# Uncharacterized protein (A0A3Q7FTM5) in Solanum lycopersicum

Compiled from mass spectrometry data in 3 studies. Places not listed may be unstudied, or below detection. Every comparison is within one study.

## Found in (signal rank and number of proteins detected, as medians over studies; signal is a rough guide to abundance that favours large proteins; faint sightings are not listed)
* stamen — rank 20 of 2100 (1 study)
* leaf — rank 150 of 2100 (1 study)

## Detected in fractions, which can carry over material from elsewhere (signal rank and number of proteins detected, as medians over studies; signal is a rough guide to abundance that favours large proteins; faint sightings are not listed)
* phloem exudate — rank 380 of 1900 (1 study)